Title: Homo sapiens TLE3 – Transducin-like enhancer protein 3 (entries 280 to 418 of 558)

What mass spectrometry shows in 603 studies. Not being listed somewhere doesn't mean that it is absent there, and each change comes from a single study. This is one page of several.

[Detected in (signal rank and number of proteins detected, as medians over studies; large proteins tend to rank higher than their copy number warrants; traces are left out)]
- U251 cells	no. 3700 of 6600 (2 studies, 2700 to 4800)
- iPSC-derived cardiomyocytes	no. 3700 of 6500 (3 studies, 1600 to 4500)
- RS4;11 cells	no. 3500 of 5800 (1 study)
- peripheral blood mononuclear cells	no. 3600 of 5900 (3 studies, 2300 to 4000)
- HFFF-TERT fibroblasts (Homo sapiens with Human betaherpesvirus 5)	no. 3900 of 7000 (2 studies, 3500 to 4300)
- SIG-M5 cells	no. 3600 of 5800 (1 study)
- bronchial epithelial cells	no. 3500 of 5500 (1 study)
- liver sinusoidal endothelial cells	no. 3900 of 6800 (1 study)
- intestinal organoid monolayers (Homo sapiens with microbial community)	no. 3700 of 6300 (1 study)
- peripheral blood AML blasts	no. 3500 of 5500 (1 study)
- kidney tubules	no. 3300 of 5000 (1 study)
- brain microvascular endothelial cells	no. 3900 of 6500 (2 studies, 2900 to 4800)
- MD55A3 cells	no. 4200 of 7700 (1 study)
- articular chondrocytes	no. 4100 of 7200 (1 study)
- fibroblasts (Homo sapiens with Human betaherpesvirus 5)	no. 4000 of 6900 (1 study)
- OVCAR-3 cells	no. 4500 of 8700 (2 studies, 4400 to 4600)
- mesenchymal stem cells	no. 4000 of 6900 (2 studies, 3400 to 4600)
- pancreas	no. 3800 of 6300 (2 studies, 3500 to 4200)
- U-87 MG cells	no. 4200 of 7400 (1 study)
- placenta barrier model	no. 4100 of 7000 (1 study)
- bronchial epithelial cells (Homo sapiens with Severe acute respiratory syndrome-related coronavirus)	no. 3600 of 5400 (1 study)
- NCI-H1975 cells	no. 4300 of 7900 (1 study)
- HaCaT cells (Homo sapiens with Human alphaherpesvirus 1)	no. 3700 of 5800 (1 study)
- glioma stem cells	no. 4500 of 8500 (2 studies, 2900 to 6000)
- dermal microvascular endothelial cells	no. 4000 of 6700 (2 studies, 3500 to 4400)
- kidney	no. 3900 of 6400 (1 study)
- AML blasts	no. 3700 of 5800 (2 studies, 2900 to 4500)
- LGG275 astrocytoma cells	no. 3600 of 5300 (1 study)
- EA.hy926 cells	no. 4400 of 7900 (2 studies)
- lentoid bodies	no. 4600 of 8700 (1 study)
- ME-1 cells	no. 3800 of 5800 (1 study)
- umbilical vein endothelial cells	no. 4000 of 6500 (1 study)
- induced hepatocytes	no. 3800 of 5900 (1 study)
- HUVEC	no. 4700 of 8900 (2 studies, 4400 to 5100)
- cardiac organoids	no. 4100 of 6600 (1 study)
- patient-derived tumoroids	no. 4100 of 6600 (1 study)
- jejunal enteroids	no. 4200 of 6700 (1 study)
- Huh7 cells (Homo sapiens with MERS coronavirus)	no. 4200 of 6900 (1 study)
- Huh7 cells (Homo sapiens with SARS coronavirus)	no. 4100 of 6500 (1 study)
- brain endothelial cells	no. 4700 of 8500 (1 study)
- bone marrow mesenchymal stem cells	no. 4300 of 7100 (1 study)
- Calu-3 cells	no. 4400 of 7400 (1 study)
- colon cancer cells	no. 4000 of 6100 (1 study)
- pancreatic neuroendocrine neoplasm	no. 4300 of 7000 (1 study)
- metastatic pancreatic ductal adenocarcinoma tumor	no. 4300 of 7000 (1 study)
- blastocyst	no. 3900 of 5800 (1 study)
- enteroids	no. 4100 of 6300 (1 study)
- luminal progenitor cells	no. 3900 of 5800 (1 study)
- SK-MEL-28 cells	no. 5400 of 11000 (1 study)
- SW1990 cells	no. 4300 of 7000 (1 study)
- NCI-H2030 cells	no. 4600 of 7900 (1 study)
- A375R cells	no. 3900 of 5600 (1 study)
- 1BR3-hTERT cells	no. 4500 of 7400 (1 study)
- tumor pericytes	no. 3900 of 5600 (1 study)
- A549 cells (Homo sapiens with Influenza A virus)	no. 4900 of 8800 (2 studies, 4300 to 5500)
- aortic endothelial cells	no. 4900 of 8600 (1 study)
- VL-17A cells	no. 4200 of 6100 (1 study)
- A431 cells	no. 4800 of 8000 (2 studies, 4600 to 5100)
- fibroblasts (Homo sapiens with human cytomegalovirus)	no. 4400 of 6600 (1 study)
- SK-MEL-147 cells	no. 4900 of 8000 (1 study)
- kidney endothelial cells	no. 5100 of 8500 (1 study)
- transplanted colon organoids	no. 4500 of 6700 (1 study)
- liver endothelial cells	no. 5100 of 8400 (1 study)
- lung endothelial cells	no. 5200 of 8500 (1 study)
- fibroblasts	no. 4700 of 7200 (2 studies, 4400 to 5100)
- blood outgrowth endothelial cells	no. 5100 of 8300 (1 study)
- cultured breast cell line	no. 4700 of 6900 (1 study)
- GAMG cells	no. 4600 of 6600 (1 study)
- cardiac endothelial cells	no. 5200 of 8400 (1 study)
- endothelial colony forming cells	no. 5300 of 8300 (1 study)
- microglia	no. 4900 of 7200 (1 study)
- SNU-C5 cells	no. 5400 of 8000 (1 study)
- SNU-C5 cells (Homo sapiens with Escherichia coli)	no. 5900 of 9100 (1 study)
- kidney tubular epithelial cells	no. 6300 of 9200 (1 study)

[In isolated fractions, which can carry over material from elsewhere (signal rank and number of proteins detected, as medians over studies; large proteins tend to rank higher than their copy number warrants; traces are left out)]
- HEK293F cells, nucleus	no. 270 of 5100 (1 study)
- PC-3 cells, extracellular vesicles	no. 670 of 3600 (1 study)
- JEG-3 cells, extracellular vesicles	no. 470 of 1600 (1 study)
- LNCaP cells, extracellular vesicles	no. 790 of 3800 (1 study)
- HEK293 cells, soluble fraction	no. 1300 of 4200 (1 study)

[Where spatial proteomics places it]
- nucleus	NCI-H1568 cells, NCI-H1975 cells, NCI-H2009 cells, NCI-H727 cells, Flp-In 293 cells, U2OS cells
- cytosol (UniProt gives nucleus)	U2OS cells, iNeurons

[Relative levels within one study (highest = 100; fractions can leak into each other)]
- prostate cancer cell lines 100, bone cancer cell lines 55, haematopoietic and lymphoid cancer cell lines 51, esophagus cancer cell lines 44, down to pleura cancer cell lines 12
- HCC1569 cells 100, LCC2 cells 93, HCC1187 cells 93, SK-BR-3 cells 85, down to BT-549 cells 40
- embryoid bodies 100, induced pluripotent stem cells 46, foreskin fibroblasts 23
- embryoid bodies 100, embryonic stem cells 75, foreskin fibroblasts 49
- embryoid bodies 100, embryonic stem cells 57, foreskin fibroblasts 42
- KG-1 cells 100, KG-1a cells 99, U-937 cells 87, UT-7 cells 77, down to SD-1 cells 14
- RPMI-7951 cells 100, A375 cells 96, SK-MEL-1 cells 85, SH-4 cells 53, down to G-361 cells 39
- MKN cells 100
- HEK293T cells 100, Jurkat cells 84, CAL-33 cells 68, SK-N-AS cells 21
- HEK293T cells 100, U2OS cells 53, HCT116 cells 52, RPE1 cells 45
- LPS141 cells 100, Jurkat cells 97, MCF7 cells 66, K562 cells 59, down to BLM cells 12
- HPAC cells 100, AsPC-1 cells 54, PANC-1 cells 49, MIA PaCa-2 cells 31, down to Panc 10.05 cells 22
- LNCaP cells 100, HEK293 cells 54, Jurkat cells 37, MCF7 cells 23, down to HepG2 cells 6
- MOLM-16 cells 100, K562 cells 92, NOMO-1 cells 43
- fractions of HEK293T cells: whole 100, microsomes 74, REEP5-positive ER membrane vesicles 54

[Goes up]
- TGS1 knockdown vs control shRNA, in human acute myeloid leukaemia cells: 1.6x (n=3)
- EBV infection (2 days) vs uninfected, in primary B cells isolated from human peripheral blood and cultured: 1.3x (n=3)
- triple-negative breast tumor vs matched adjacent non-tumor tissue, in surgically resected breast tissue from patients with triple-negative breast cancer: 1.7x (n=9)
- DZNep vs vehicle, SARS-CoV infected, in primary normal human bronchial epithelial cells (NHBE) grown in culture: 2.1x (n=6)
- DZNep vs vehicle, SARS-CoV-2 infected, in primary normal human bronchial epithelial cells (NHBE) grown in culture: 1.9x (n=6)
- FBL knockdown vs scrambled control, 48 h, in cultured human cells: 1.4x (n=3)
- 14 days of differentiation (PBS) vs undifferentiated, in human neural stem cells differentiated in culture for 14 days vs human neural stem cells in culture: 1.7x (n=3)
- embryoid bodies vs iPSCs, in embryoid bodies differentiated from human hi12 iPSCs vs human hi12 induced pluripotent stem cells: 2.1x (n=3)
- embryoid body differentiation vs undifferentiated stem cells, in embryoid bodies differentiated from human H9 embryonic stem cells vs human H9 embryonic stem cells: 1.3x (n=3)
- embryoid body differentiation vs undifferentiated stem cells, in embryoid bodies differentiated from human HS980 embryonic stem cells vs human HS980 embryonic stem cells: 1.7x (n=3)
- doxycycline-induced EWSR1-FLI1 knockdown vs untreated, in human EW-7 Ewing sarcoma cells with doxycycline-inducible EWSR1-FLI1 shRNA: 1.6x (n=3)
- OX40L overexpression vs wild type, in human HEK293T cells: 1.9x (n=4)
- AIFM1 knockout vs wild type, in AIFM1 complex size-exclusion fractions (100-200 kDa) of lysates from human HEK293T cells: quantified only in AIFM1 KO (n=4)
- sodium butyrate (0.5 mM, 5 days) vs undifferentiated, in human HL-60 clone 15 cells: 1.7x (n=4)
- sodium butyrate plus IL-5 (5 days) vs undifferentiated, in human HL-60 clone 15 cells: 1.7x (n=4)
- iPSC 201B7 vs parental dermal fibroblasts, in human induced pluripotent stem cells 201B7 vs human dermal fibroblasts HDF1388 in culture: 12x (n=3)
- lesional vs non-lesional skin of psoriasis patients, in laser-microdissected inner epidermis (excluding stratum corneum) of human skin biopsies: 1.7x (n=8)
- lesional psoriasis skin vs healthy control skin, in laser-microdissected inner epidermis (excluding stratum corneum) of human skin biopsies: 1.9x (n=8)
- day 4 of differentiation vs day 0 iPSCs, in human Ff-I01 iPSCs differentiated into hepatocyte-like cells in 2D culture: 1.6x (n=2)
- differentiation day 4 (96 h) vs proliferating myoblasts (day -1), in immortalized human KM155C25 skeletal muscle satellite cells: 1.4x (n=3)
- TGFb vs serum-free medium alone, in human LX2 hepatic stellate cells: 1.5x (n=3)
- TGF-β1 vs untreated, in human LX-2 hepatic stellate cell line lysates: 2.4x (n=6)
- long-term estrogen-deprived (LTED) vs parental, both serum-starved and unstimulated, in human MCF7 breast cancer cells: 1.7x (n=3)
- long-term estrogen-deprived (LTED) cells in their own estrogen-free medium vs parental cells in normal medium, in human MCF7 breast cancer cells: 1.7x (n=3)
- long-term estrogen deprivation vs parental regular medium, in human MCF7 breast cancer cells: 1.6x (n=3)
- MDA-MB-231 triple-negative breast cancer cells vs non-tumorigenic MCF-10A cells, in human MDA-MB-231 breast cancer cells vs human MCF-10A breast epithelial cells: 2x (n=9)
- day 120 vs day 40 in hSYN1::dTomato+ neurons, in hSYN1::dTomato-positive cells FACS-sorted from telencephalic organoids grown from human H9 dual reporter stem cells: 1.5x (n=3)
- sotorasib (3 days) vs DMSO, in human pancreatic ductal adenocarcinoma cells: 2x (n=3)
- retinoic acid in 3% FBS for 6 days vs undifferentiated, in human SH-SY5Y neuroblastoma cells: 1.9x (n=3)
- differentiation for 10 days vs undifferentiated, wild type, in human SH-SY5Y neuroblastoma cells: 1.6x (n=3)
- 4 days vs 0 min of differentiation, in human pluripotent stem cells differentiating into cerebral organoids: 1.3x (n=4)
- PMA-differentiated M0 macrophages vs undifferentiated THP-1 monocytes, in PMA-differentiated human THP-1 macrophages vs human THP-1 cells: 1.8x (n=3)
- 2% DMSO vs N2B27 medium without DMSO, in human naive pluripotent stem cells differentiated in 2D culture toward trophectoderm: 1.7x

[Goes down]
- 6 Gy irradiation (48 h) vs untreated, in PBRM1 knockout cells, in human 1BR3-hTERT immortalized fibroblasts: 1.7x (n=2)
- ITM2B knockdown vs control, in migrasomes purified from human 786-O renal carcinoma cells: 1.6x (n=3)
- bleomycin (60 ug/mL, 72 h) vs DMSO control, in human A549 lung adenocarcinoma cells: 1.6x (n=5)
- adrenocortical tumour vs normal adrenal tissue, in adrenal gland tissue from children: 1.9x (n=32)
- EBV infection (14 days) vs uninfected, in primary B cells isolated from human peripheral blood and cultured: 1.5x (n=3)
- BT-549 triple-negative breast cancer cells vs non-tumorigenic MCF-10A cells, in human BT-549 breast cancer cells vs human MCF-10A breast epithelial cells: 2.8x (n=9)
- cortical organoids (BrainPhys medium) vs undifferentiated iPSCs, in 10-week cortical organoids differentiated from human induced pluripotent stem cells vs human induced pluripotent stem cells (UCLiOO017-A-1 line): 2.6x (n=3)
- covalent PIN1 inhibitor CL71 vs DMSO, in cultured human cells: 1.4x (n=2)
- covalent PIN1 inhibitor CL74 vs DMSO, in cultured human cells: 1.3x (n=2)
- YRDC knockdown vs control knockdown, both in high threonine medium, in human GSC456 glioblastoma stem cells: 1.4x (n=4)